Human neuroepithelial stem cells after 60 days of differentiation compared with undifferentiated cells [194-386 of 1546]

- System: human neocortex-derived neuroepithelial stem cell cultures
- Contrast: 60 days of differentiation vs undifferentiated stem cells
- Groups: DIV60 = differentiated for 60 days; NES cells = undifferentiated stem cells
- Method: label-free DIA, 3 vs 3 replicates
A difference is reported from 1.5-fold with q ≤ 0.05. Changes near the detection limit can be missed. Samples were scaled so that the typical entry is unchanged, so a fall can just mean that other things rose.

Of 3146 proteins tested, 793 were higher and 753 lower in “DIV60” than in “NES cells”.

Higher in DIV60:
gene	protein id	name	fold change	replicates agreeing
GRIA1	P42261	Glutamate receptor 1	7.6x	3/3
NLRX1	Q86UT6	NLR family member X1	7.6x	3/3
IFT88	Q13099	Intraflagellar transport protein 88 homolog	7.6x	3/3
ABAT	P80404	4-aminobutyrate aminotransferase, mitochondrial	7.5x	3/3
DCLK2	Q8N568	Serine/threonine-protein kinase DCLK2	7.5x	3/3
PTPMT1	Q8WUK0	Phosphatidylglycerophosphatase and protein-tyrosine phosphatase 1	7.5x	3/3
IDH3B	O43837	Isocitrate dehydrogenase [NAD] subunit beta, mitochondrial	7.3x	3/3
CPNE2	Q96FN4	Copine-2	7.3x	3/3
IDH2	P48735	Isocitrate dehydrogenase [NADP], mitochondrial	7.2x	3/3
SYNE1	Q8NF91	Nesprin-1	7.2x	3/3
GNAO1	P09471	Guanine nucleotide-binding protein G(o) subunit alpha	7.1x	3/3
HPCAL1	P37235	Hippocalcin-like protein 1	7.1x	3/3
ATP1B1	P05026	Sodium/potassium-transporting ATPase subunit beta-1	7.1x	3/3
PSAP	P07602	Prosaposin	7x	3/3
SOD2	P04179	Superoxide dismutase [Mn], mitochondrial	7x	3/3
HTRA1	Q92743	Serine protease HTRA1	6.9x	3/3
ASAH1	Q13510	Acid ceramidase	6.8x	3/3
PITPNM1	O00562	Membrane-associated phosphatidylinositol transfer protein 1	6.8x	3/3
RIDA	P52758	2-iminobutanoate/2-iminopropanoate deaminase	6.8x	3/3
RHOT1	Q8IXI2	Mitochondrial Rho GTPase 1	6.7x	3/3
PLPP1	O14494	Phospholipid phosphatase 1	6.7x	3/3
SLC35F6	Q8N357	Solute carrier family 35 member F6	6.5x	3/3
HSPA2	P54652	Heat shock-related 70 kDa protein 2	6.4x	3/3
PRKCD	Q05655	Protein kinase C delta type	6.3x	3/3
TM7SF2	O76062	Delta(14)-sterol reductase TM7SF2	6.3x	3/3
PIP4P1	Q86T03	Type 1 phosphatidylinositol 4,5-bisphosphate 4-phosphatase	6.2x	3/3
THNSL1	Q8IYQ7	Threonine synthase-like 1	6.2x	3/3
CTSB	P07858	Cathepsin B	6.2x	3/3
PCCA	P05165	Propionyl-CoA carboxylase alpha chain, mitochondrial	6.1x	3/3
ABCB6	Q9NP58	ATP-binding cassette sub-family B member 6	6.1x	3/3
PLCD1	P51178	1-phosphatidylinositol 4,5-bisphosphate phosphodiesterase delta-1	6x	3/3
FAM169A	Q9Y6X4	Soluble lamin-associated protein of 75 kDa	5.9x	3/3
DST	Q03001	Dystonin	5.9x	3/3
ACSF2	Q96CM8	Medium-chain acyl-CoA ligase ACSF2, mitochondrial	5.9x	3/3
GLB1	P16278	Beta-galactosidase	5.9x	3/3
FBXW9	Q5XUX1	F-box/WD repeat-containing protein 9	5.9x	3/3
NIPSNAP3A	Q9UFN0	Protein NipSnap homolog 3A	5.9x	3/3
PRKCB	P05771	Protein kinase C beta type	5.9x	3/3
RABL2B	Q9UNT1	Rab-like protein 2B	5.8x	3/3
DHRS7B	Q6IAN0	Dehydrogenase/reductase SDR family member 7B	5.8x	3/3
AK1	P00568	Adenylate kinase isoenzyme 1	5.7x	3/3
TXNRD2	Q9NNW7	Thioredoxin reductase 2, mitochondrial	5.7x	3/3
SQOR	Q9Y6N5	Sulfide:quinone oxidoreductase, mitochondrial	5.7x	3/3
SLC25A12	O75746	Electrogenic aspartate/glutamate antiporter SLC25A12, mitochondrial	5.6x	3/3
SYVN1	Q86TM6	E3 ubiquitin-protein ligase synoviolin	5.6x	3/3
NBEA	Q8NFP9	Neurobeachin	5.5x	3/3
PLEKHA5	Q9HAU0	Pleckstrin homology domain-containing family A member 5	5.5x	3/3
GM2A	P17900	Ganglioside GM2 activator	5.5x	3/3
GGH	Q92820	Gamma-glutamyl hydrolase	5.5x	3/3
NIPSNAP2	O75323	Protein NipSnap homolog 2	5.4x	3/3
MAN2B1	O00754	Lysosomal alpha-mannosidase	5.4x	3/3
SELENBP1	Q13228	Methanethiol oxidase	5.4x	3/3
MPI	P34949	Mannose-6-phosphate isomerase	5.4x	3/3
ACOT13	Q9NPJ3	Acyl-coenzyme A thioesterase 13	5.3x	3/3
NAXD	Q8IW45	ATP-dependent (S)-NAD(P)H-hydrate dehydratase	5.3x	3/3
BDH2	Q9BUT1	Dehydrogenase/reductase SDR family member 6	5.3x	3/3
NPC2	P61916	NPC intracellular cholesterol transporter 2	5.3x	3/3
PNPO	Q9NVS9	Pyridoxine-5'-phosphate oxidase	5.3x	3/3
SIRT5	Q9NXA8	NAD-dependent protein deacylase sirtuin-5, mitochondrial	5.3x	3/3
PPA2	Q9H2U2	Inorganic pyrophosphatase 2, mitochondrial	5.2x	3/3
CLN5	O75503	Bis(monoacylglycero)phosphate synthase CLN5	5.2x	3/3
DTNA	Q9Y4J8	Dystrobrevin alpha	5.2x	3/3
CELSR1	Q9NYQ6	Cadherin EGF LAG seven-pass G-type receptor 1	5.2x	3/3
GBA1	P04062	Lysosomal acid glucosylceramidase	5.2x	3/3
MBOAT7	Q96N66	Membrane-bound acylglycerophosphatidylinositol O-acyltransferase MBOAT7	5.2x	3/3
EPM2AIP1	Q7L775	EPM2A-interacting protein 1	5.2x	3/3
CD9	P21926	CD9 antigen	5.1x	3/3
ACAD8	Q9UKU7	Isobutyryl-CoA dehydrogenase, mitochondrial	5.1x	3/3
APOO	Q9BUR5	MICOS complex subunit MIC26	5x	3/3
ETFDH	Q16134	Electron transfer flavoprotein-ubiquinone oxidoreductase, mitochondrial	5x	3/3
MAN2B2	Q9Y2E5	Epididymis-specific alpha-mannosidase	5x	3/3
BCAS3	Q9H6U6	BCAS3 microtubule associated cell migration factor	5x	3/3
NCAM1	P13591	Neural cell adhesion molecule 1	5x	3/3
CRB2	Q5IJ48	Protein crumbs homolog 2	4.9x	3/3
SLC25A11	Q02978	Mitochondrial 2-oxoglutarate/malate carrier protein	4.9x	3/3
ACP2	P11117	Lysosomal acid phosphatase	4.9x	3/3
DPYSL5	Q9BPU6	Dihydropyrimidinase-related protein 5	4.9x	3/3
CD81	P60033	CD81 antigen	4.9x	3/3
MRPS34	P82930	Small ribosomal subunit protein mS34	4.8x	3/3
TAGLN3	Q9UI15	Transgelin-3	4.8x	3/3
EPHX1	P07099	Epoxide hydrolase 1	4.8x	3/3
GDAP1	Q8TB36	Ganglioside-induced differentiation-associated protein 1	4.8x	3/3
SLC25A4	P12235	ADP/ATP translocase 1	4.8x	3/3
ALDH4A1	P30038	Delta-1-pyrroline-5-carboxylate dehydrogenase, mitochondrial	4.8x	3/3
ACSS3	Q9H6R3	Acyl-CoA synthetase short-chain family member 3, mitochondrial	4.8x	3/3
GUSB	P08236	Beta-glucuronidase	4.8x	3/3
APPL2	Q8NEU8	DCC-interacting protein 13-beta	4.8x	3/3
ATP2B4	P23634	Plasma membrane calcium-transporting ATPase 4	4.8x	3/3
ERLIN2	O94905	Erlin-2	4.8x	3/3
DBT	P11182	Lipoamide acyltransferase component of branched-chain alpha-keto acid dehydrogenase complex, mitochondrial	4.8x	3/3
ALDH6A1	Q02252	Methylmalonate-semialdehyde/malonate-semialdehyde dehydrogenase [acylating], mitochondrial	4.7x	3/3
KPNA4	O00629	Importin subunit alpha-3	4.7x	3/3
ADD1	P35611	Alpha-adducin	4.7x	3/3
QRSL1	Q9H0R6	Glutamyl-tRNA(Gln) amidotransferase subunit A, mitochondrial	4.7x	3/3
ITM2C	Q9NQX7	Integral membrane protein 2C	4.7x	3/3
AHCYL2	Q96HN2	Adenosylhomocysteinase 3	4.6x	3/3

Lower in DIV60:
gene	accession	name	fold change	replicates agreeing
PDLIM4	P50479	PDZ and LIM domain protein 4	5.6x	3/3
PNP	P00491	Purine nucleoside phosphorylase	5.6x	3/3
SARS1	P49591	Serine--tRNA ligase, cytoplasmic	5.5x	3/3
CLIP1	P30622	CAP-Gly domain-containing linker protein 1	5.4x	3/3
IDI1	Q13907	Isopentenyl-diphosphate Delta-isomerase 1	5.4x	3/3
CASP6	P55212	Caspase-6	5.4x	3/3
CHLSN	Q9BRJ6	Protein cholesin	5.4x	3/3
SHMT1	P34896	Serine hydroxymethyltransferase, cytosolic	5.3x	3/3
MYH9	P35579	Myosin-9	5.3x	3/3
NUMBL	Q9Y6R0	Numb-like protein	5.2x	2/2
SHTN1	A0MZ66	Shootin-1	5.2x	3/3
NUFIP2	Q7Z417	FMR1-interacting protein NUFIP2	5.2x	3/3
NUDCD1	Q96RS6	NudC domain-containing protein 1	5.1x	2/2
EDF1	O60869	Endothelial differentiation-related factor 1	5.1x	3/3
IGF2BP1	Q9NZI8	Insulin-like growth factor 2 mRNA-binding protein 1	5.1x	3/3
DYNC2H1	Q8NCM8	Cytoplasmic dynein 2 heavy chain 1	5.1x	3/3
S100A13	Q99584	Protein S100-A13	5.1x	3/3
TMUB1	Q9BVT8	Transmembrane and ubiquitin-like domain-containing protein 1	5.1x	3/3
FAM50A	Q14320	Protein FAM50A	5.1x	3/3
GMDS	O60547	GDP-mannose 4,6 dehydratase	5x	3/3
PCNA	P12004	Proliferating cell nuclear antigen	5x	3/3
LIMA1	Q9UHB6	LIM domain and actin-binding protein 1	5x	3/3
BOLA2	Q9H3K6	BolA-like protein 2	5x	3/3
OCIAD2	Q56VL3	OCIA domain-containing protein 2	5x	3/3
CSNK1D	P48730	Casein kinase I isoform delta	4.9x	3/3
VPS37A	Q8NEZ2	Vacuolar protein sorting-associated protein 37A	4.9x	3/3
CORO1A	P31146	Coronin-1A	4.8x	3/3
HMGB2	P26583	High mobility group protein B2	4.8x	3/3
KIF5B	P33176	Kinesin-1 heavy chain	4.7x	3/3
IRGQ	Q8WZA9	Immunity-related GTPase family Q protein	4.7x	3/3
PDAP1	Q13442	28 kDa heat- and acid-stable phosphoprotein	4.7x	3/3
MAD2L1	Q13257	Mitotic spindle assembly checkpoint protein MAD2A	4.7x	3/3
PAK1	Q13153	Serine/threonine-protein kinase PAK 1	4.7x	2/2
LAMB1	P07942	Laminin subunit beta-1	4.6x	3/3
MTMR6	Q9Y217	Phosphatidylinositol-3,5-bisphosphate 3-phosphatase MTMR6	4.6x	3/3
MDC1	Q14676	Mediator of DNA damage checkpoint protein 1	4.6x	2/2
FNDC3B	Q53EP0	Fibronectin type III domain-containing protein 3B	4.6x	3/3
TES	Q9UGI8	Testin	4.5x	3/3
RBM14	Q96PK6	RNA-binding protein 14	4.5x	3/3
YTHDF2	Q9Y5A9	YTH domain-containing family protein 2	4.5x	3/3
EEF1D	P29692	Elongation factor 1-delta	4.4x	3/3
KPNA2	P52292	Importin subunit alpha-1	4.4x	3/3
MVD	P53602	Diphosphomevalonate decarboxylase	4.4x	3/3
EIF4H	Q15056	Eukaryotic translation initiation factor 4H	4.4x	3/3
HNRNPAB	Q99729	Heterogeneous nuclear ribonucleoprotein A/B	4.4x	3/3
KIAA1217	Q5T5P2	Sickle tail protein homolog	4.4x	3/3
UPP1	Q16831	Uridine phosphorylase 1	4.3x	3/3
MYL6	P60660	Myosin light polypeptide 6	4.3x	3/3
PFDN2	Q9UHV9	Prefoldin subunit 2	4.3x	3/3
PDXDC2P	Q6P474	Putative pyridoxal-dependent decarboxylase domain-containing protein 2	4.3x	3/3
NME2	P22392	Nucleoside diphosphate kinase B	4.3x	3/3
PMM2	O15305	Phosphomannomutase 2	4.3x	3/3
PM20D2	Q8IYS1	Xaa-Arg dipeptidase	4.3x	3/3
DDX56	Q9NY93	Probable ATP-dependent RNA helicase DDX56	4.3x	3/3
PGP	A6NDG6	Glycerol-3-phosphate phosphatase	4.3x	3/3
PRRC2C	Q9Y520	Protein PRRC2C	4.2x	2/2
PAWR	Q96IZ0	PRKC apoptosis WT1 regulator protein	4.2x	3/3
G6PD	P11413	Glucose-6-phosphate 1-dehydrogenase	4.2x	3/3
CBX3	Q13185	Chromobox protein homolog 3	4.2x	3/3
OLFML2A	Q68BL7	Olfactomedin-like protein 2A	4.2x	3/3
PUM3	Q15397	Pumilio homolog 3	4.2x	3/3
G3BP1	Q13283	Ras GTPase-activating protein-binding protein 1	4.2x	3/3
RTF1	Q92541	RNA polymerase-associated protein RTF1 homolog	4.2x	3/3
NASP	P49321	Nuclear autoantigenic sperm protein	4.1x	3/3
THUMPD3	Q9BV44	tRNA (guanine(6)-N(2))-methyltransferase THUMP3	4.1x	3/3
SEC61B	P60468	Protein transport protein Sec61 subunit beta	4.1x	3/3
ACTN1	P12814	Alpha-actinin-1	4.1x	3/3
DLGAP4	Q9Y2H0	Disks large-associated protein 4	4.1x	3/3
BICD2	Q8TD16	Protein bicaudal D homolog 2	4.1x	3/3
PAICS	P22234	Bifunctional phosphoribosylaminoimidazole carboxylase/phosphoribosylaminoimidazole succinocarboxamide synthetase	4x	3/3
DHCR24	Q15392	Delta(24)-sterol reductase	4x	3/3
SNX12	Q9UMY4	Sorting nexin-12	4x	3/3
LMCD1	Q9NZU5	LIM and cysteine-rich domains protein 1	4x	3/3
AKT1	P31749	RAC-alpha serine/threonine-protein kinase	4x	3/3
SLK	Q9H2G2	STE20-like serine/threonine-protein kinase	3.9x	2/2
HPRT1	P00492	Hypoxanthine-guanine phosphoribosyltransferase	3.9x	3/3
CRIP2	P52943	Cysteine-rich protein 2	3.9x	3/3
SYAP1	Q96A49	Synapse-associated protein 1	3.9x	3/3
CAP1	Q01518	Adenylyl cyclase-associated protein 1	3.9x	3/3
DENR	O43583	Density-regulated protein	3.9x	3/3
HOOK3	Q86VS8	Protein Hook homolog 3	3.9x	3/3
AMPD2	Q01433	AMP deaminase 2	3.9x	3/3
IGFBP2	P18065	Insulin-like growth factor-binding protein 2	3.9x	3/3
AS3MT	Q9HBK9	Arsenite methyltransferase	3.9x	3/3
EIF3J	O75822	Eukaryotic translation initiation factor 3 subunit J	3.9x	3/3
FABP5	Q01469	Fatty acid-binding protein 5	3.8x	3/3
LGALS1	P09382	Galectin-1	3.8x	3/3
YBX1	P67809	Y-box-binding protein 1	3.8x	3/3
HEBP2	Q9Y5Z4	Heme-binding protein 2	3.8x	3/3
PREP	P48147	Prolyl endopeptidase	3.8x	3/3
PLCG1	P19174	1-phosphatidylinositol 4,5-bisphosphate phosphodiesterase gamma-1	3.8x	3/3
KLC1	Q07866	Kinesin light chain 1	3.8x	3/3
GLRX3	O76003	Glutaredoxin-3	3.8x	3/3
RPLP2	P05387	Large ribosomal subunit protein P2	3.7x	3/3
DHCR7	Q9UBM7	7-dehydrocholesterol reductase	3.7x	3/3
COL6A2	P12110	Collagen alpha-2(VI) chain	3.7x	3/3
HACD2	Q6Y1H2	Very-long-chain (3R)-3-hydroxyacyl-CoA dehydratase 2	3.7x	2/2